**OGN Mimecan, Homo sapiens [P20774] (entries 1 to 174 of 348)**

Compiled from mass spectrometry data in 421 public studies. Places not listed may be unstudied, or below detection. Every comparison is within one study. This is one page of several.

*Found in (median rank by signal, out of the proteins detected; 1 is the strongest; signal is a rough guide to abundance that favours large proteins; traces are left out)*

thoracic aorta | rank 7 of 6800 (1 study)
amnion | rank 13 of 2100 (1 study)
outer annulus fibrosus | rank 14 of 1500 (1 study)
synovial membrane | rank 31 of 7000 (1 study)
breast | rank 18 of 2300 (6 studies, 7 to 460)
intervertebral disc | rank 11 of 750 (2 studies, 8 to 14)
peripheral nerve | rank 10 of 450 (1 study)
mammary gland | rank 16 of 950 (1 study)
inner annulus fibrosus | rank 18 of 970 (1 study)
uterosacral ligament | rank 18 of 870 (1 study)
NP/inner annulus fibrosus | rank 21 of 990 (1 study)
dermis | rank 31 of 1800 (2 studies, 19 to 43)
trigeminal ganglion | rank 37 of 2300 (1 study)
outer foreskin | rank 19 of 600 (1 study)
articular cartilage | rank 20 of 630 (3 studies, 20 to 28)
annulus fibrosus | rank 8 of 100 (1 study)
nucleus pulposus | rank 18 of 450 (2 studies, 9 to 27)
coronary artery | rank 26 of 880 (1 study)
temporal artery | rank 59 of 4200 (1 study)
cartilage | rank 26 of 620 (1 study)
breast lobules | rank 32 of 900 (1 study)
inner foreskin | rank 26 of 580 (1 study)
muscle-tendon tissue | rank 65 of 3000 (1 study)
sural nerve | rank 42 of 920 (1 study)
subcutaneous adipose tissue | rank 80 of 3100 (4 studies, 24 to 270)
meningioma | rank 48 of 1100 (3 studies, 16 to 460)
intervertebral disc (Homo sapiens with Mycobacterium tuberculosis) | rank 56 of 1400 (1 study)
abdominal aorta | rank 37 of 600 (1 study)
skin dermal-epidermal junction | rank 46 of 920 (1 study)
visceral adipose tissue | rank 76 of 2300 (3 studies, 40 to 170)
intracranial artery | rank 35 of 420 (1 study)
pancreatic stroma | rank 77 of 2000 (1 study)
skin | rank 75 of 1800 (15 studies, middle half 23 to 150)
carotid atherosclerotic plaque | rank 110 of 3000 (2 studies, 3 to 220)
dental pulp | rank 60 of 870 (1 study)
infrarenal aorta | rank 99 of 2300 (1 study)
femoral artery | rank 140 of 3600 (1 study)
umbilical artery | rank 52 of 500 (1 study)
pancreatic tumor stroma | rank 110 of 1900 (1 study)
palmar fascia | rank 31 of 160 (1 study)
articular cartilage middle zone | rank 26 of 110 (1 study)
colon submucosa/wall | rank 140 of 3000 (1 study)
carotid artery | rank 94 of 1200 (2 studies, 79 to 110)
aortic valve | rank 170 of 3800 (1 study)
olfactory mucosa | rank 160 of 3300 (1 study)
nasal mucosa | rank 140 of 2400 (2 studies, 79 to 200)
arterial media | rank 77 of 670 (1 study)
articular cartilage superficial zone | rank 33 of 120 (1 study)
occipital artery | rank 200 of 4200 (1 study)
articular cartilage deep zone | rank 30 of 99 (1 study)
pancreatic tumor | rank 220 of 5100 (4 studies, 140 to 310)
prostate | rank 160 of 2500 (5 studies, 100 to 1800)
cerebrospinal fluid | rank 85 of 680 (34 studies, middle half 69 to 120)
gingiva | rank 130 of 1400 (1 study)
thyroid | rank 150 of 1900 (2 studies, 73 to 240)
peritoneum | rank 66 of 320 (1 study)
interventricular septum | rank 280 of 5400 (1 study)
tooth dentine | rank 42 of 120 (1 study)
vestibular schwannoma | rank 93 of 530 (1 study)
right atrial appendage | rank 260 of 3900 (1 study)
lung adenocarcinoma | rank 290 of 4800 (2 studies, 180 to 400)
breast tumor | rank 240 of 3100 (8 studies, middle half 86 to 290)
mature scar | rank 160 of 1400 (1 study)
lymph node | rank 200 of 2000 (1 study)
lung fibroblasts on scaffold | rank 89 of 390 (1 study)
melanoma tumor | rank 240 of 2700 (1 study)
craniopharyngioma | rank 270 of 3600 (1 study)
fibroblastic foci | rank 200 of 2000 (2 studies, 150 to 250)
paraganglioma | rank 270 of 3500 (1 study)
left atrial appendage | rank 220 of 2200 (1 study)
lung | rank 280 of 3100 (11 studies, middle half 120 to 1000)
myocardium | rank 270 of 2800 (1 study)
left atrium | rank 380 of 5300 (1 study)
skull | rank 350 of 4200 (2 studies, 110 to 580)
dentin | rank 58 of 120 (1 study)
thyroid gland | rank 350 of 4000 (3 studies, 100 to 380)
teratoma | rank 330 of 3400 (1 study)
urinary bladder | rank 310 of 3100 (2 studies, 67 to 560)
bile duct | rank 300 of 2800 (2 studies, 27 to 580)
soleus muscle | rank 340 of 3600 (1 study)
colon | rank 390 of 4300 (9 studies, middle half 150 to 780)
pancreatic neuroendocrine neoplasm | rank 500 of 7000 (1 study)
placental villi | rank 340 of 3200 (1 study)
type 2 skeletal muscle fibers | rank 260 of 1900 (1 study)
colon mucosa | rank 370 of 3700 (4 studies, 39 to 990)
jejunal mucosa | rank 490 of 6400 (1 study)
iPSC-derived skeletal muscle cells | rank 210 of 1200 (1 study)
lung tumor | rank 460 of 4700 (5 studies, 330 to 1900)
adrenal medulla | rank 330 of 2400 (1 study)
tumor | rank 530 of 6200 (1 study)
left ventricle | rank 480 of 5000 (5 studies, 290 to 850)
lymph node perfusate | rank 270 of 1500 (1 study)
gastric tumor stroma | rank 280 of 1500 (1 study)
mitral valve | rank 390 of 3000 (1 study)
intestine | rank 340 of 2400 (2 studies, 240 to 450)
ileum | rank 420 of 3500 (1 study)
melanoma | rank 550 of 6100 (2 studies, 360 to 750)
oral squamous cell carcinoma | rank 500 of 4600 (1 study)
amniotic fluid | rank 310 of 1700 (2 studies, 280 to 340)
surgical drain fluid | rank 300 of 1700 (1 study)
exocrine pancreas | rank 620 of 6700 (1 study)
ovary | rank 360 of 2300 (1 study)
adrenal gland | rank 620 of 6300 (3 studies, 250 to 1100)
jaw bone | rank 110 of 190 (1 study)
midbrain organoids | rank 620 of 6300 (1 study)
dermal interstitial fluid | rank 240 of 900 (1 study)
drain fluid | rank 310 of 1500 (1 study)
heart left ventricle | rank 460 of 3100 (5 studies, 340 to 1700)
kidney | rank 470 of 3200 (7 studies, 220 to 650)
chorionic villi | rank 290 of 1100 (2 studies, 260 to 320)
heart | rank 560 of 4200 (3 studies, 380 to 720)
colorectal tumor | rank 600 of 4700 (4 studies, 250 to 3000)
kidney tubulointerstitium | rank 730 of 6800 (1 study)
type 1 skeletal muscle fibers | rank 390 of 1900 (1 study)
skeletal muscle | rank 430 of 2200 (15 studies, middle half 190 to 720)
meninges | rank 490 of 2800 (2 studies, 12 to 970)
appendix | rank 420 of 2000 (1 study)
right atrium | rank 720 of 5200 (2 studies, 350 to 1100)
sonicate fluid | rank 430 of 1900 (2 studies, 200 to 660)
blood serum | rank 370 of 1300 (1 study)
liver metastasis | rank 870 of 7000 (1 study)
transplanted colon organoids | rank 720 of 4700 (1 study)
pancreas | rank 630 of 3600 (6 studies, 280 to 1500)
decidua | rank 460 of 1900 (1 study)
medulloblastoma | rank 930 of 7700 (2 studies, 290 to 1600)
placental villi (Homo sapiens with Zika virus) | rank 620 of 3200 (1 study)
ovarian carcinoma | rank 750 of 4400 (1 study)
head and neck squamous cell carcinoma tumor | rank 1100 of 9200 (1 study)
follicular fluid | rank 370 of 980 (1 study)
exocrine pancreas parenchyma | rank 590 of 2500 (1 study)
alveolar type 2 epithelial cells | rank 620 of 2600 (1 study)
skull bone marrow | rank 800 of 4300 (1 study)
terminal ileum | rank 480 of 1500 (1 study)
left ventricle myocardium | rank 630 of 2700 (3 studies, 120 to 740)
skeletal muscle fibers | rank 570 of 2200 (5 studies, 250 to 730)
choroid plexus organoids | rank 990 of 6300 (1 study)
duodenum | rank 510 of 1500 (1 study)
iris | rank 700 of 2800 (1 study)
aqueous humor | rank 400 of 900 (4 studies, 260 to 570)
right ventricle myocardium | rank 680 of 2600 (1 study)
ascending colon | rank 660 of 2300 (1 study)
metastatic pancreatic ductal adenocarcinoma tumor | rank 1200 of 7000 (1 study)
vitreous humor | rank 340 of 560 (1 study)
kidney tubules | rank 1000 of 5000 (1 study)
esophagus | rank 970 of 4600 (4 studies, 580 to 1800)
pancreatic islets | rank 1200 of 6900 (1 study)
distal colon | rank 580 of 1600 (1 study)
kidney cortex | rank 1000 of 4600 (2 studies, 980 to 1000)
proximal colon | rank 610 of 1600 (1 study)
lung alveoli | rank 680 of 1700 (1 study)
rectal cancer | rank 1100 of 4000 (1 study)
oral squamous cell carcinoma tissue | rank 690 of 1700 (1 study)
Burkitt lymphoma tumor | rank 1200 of 4900 (1 study)
blood plasma | rank 470 of 750 (4 studies, 330 to 520)
tonsil | rank 1000 of 3600 (2 studies, 950 to 1100)
articular chondrocytes | rank 1500 of 7200 (1 study)
medulloblastoma tumor | rank 1600 of 8300 (1 study)
testis | rank 810 of 2000 (1 study)
anus | rank 920 of 2600 (1 study)
CD4+CCR6+ T cells | rank 1300 of 5000 (1 study)
spinal cord | rank 540 of 820 (1 study)
gastric tumor tissue immune cells | rank 780 of 1600 (1 study)
iPSC-derived cardioids | rank 1300 of 4600 (1 study)
liver | rank 1400 of 4800 (15 studies, middle half 1200 to 1900)
pleura | rank 1600 of 5500 (1 study)
epithelium overlying fibroblastic foci | rank 1100 of 2500 (1 study)
spleen | rank 1200 of 3200 (1 study)
colon goblet cells | rank 1800 of 6800 (1 study)
ovarian tumor | rank 1900 of 7300 (3 studies, 280 to 5900)
frontal lobe | rank 1200 of 3000 (1 study)
tubulointerstitium | rank 850 of 1300 (1 study)
pelvis bone marrow | rank 1800 of 5500 (1 study)
pancreatic tumor epithelium | rank 1400 of 3200 (1 study)
stem cell-derived cardiomyocyte aggregates | rank 1600 of 4000 (1 study)